Xenopus tropicalis dync1i2 (cytoplasmic dynein 1 intermediate chain 2 isoform X2)

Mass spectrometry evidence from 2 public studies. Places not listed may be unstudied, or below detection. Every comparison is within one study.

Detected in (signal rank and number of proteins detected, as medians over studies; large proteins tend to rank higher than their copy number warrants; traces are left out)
• toe tip with claw — rank 360 of 2100 (1 study)
• embryo — rank 730 of 1900 (1 study)
• toe tip — rank 910 of 2300 (1 study)
• back skin — rank 1000 of 2100 (1 study)

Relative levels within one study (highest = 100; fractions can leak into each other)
• toe tip with claw 100, toe tip 23, back skin 20

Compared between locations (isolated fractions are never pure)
• Xenopus tropicalis; clawed inner toe tips vs back skin: 4.5-fold higher (n=3)